arr3b, Arrestin-C, Danio rerio

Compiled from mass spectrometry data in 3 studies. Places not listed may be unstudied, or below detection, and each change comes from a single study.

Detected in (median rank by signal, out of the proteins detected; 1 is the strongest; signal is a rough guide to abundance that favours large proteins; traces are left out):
larva  no. 380 of 6000 (1 study)
eye  no. 240 of 1700 (2 studies, 200 to 280)

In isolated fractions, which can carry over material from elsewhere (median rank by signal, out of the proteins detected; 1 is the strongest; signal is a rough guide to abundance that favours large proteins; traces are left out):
retina photoreceptors, outer segments  no. 100 of 1000 (1 study)

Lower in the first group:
bbs1 knockout vs wild type [whole eyes of adult zebrafish]: 11x (n=4)